XP_003484266.1, vesicle-trafficking protein SEC22b in Sus scrofa

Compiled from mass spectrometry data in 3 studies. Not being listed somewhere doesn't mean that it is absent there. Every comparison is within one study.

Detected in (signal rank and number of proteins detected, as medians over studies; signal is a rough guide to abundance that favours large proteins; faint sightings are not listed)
muscle satellite cells [#570 of 2700 (1 study)]
maxillary alveolar bone [#280 of 430 (1 study)]
heart [#1100 of 1700 (1 study)]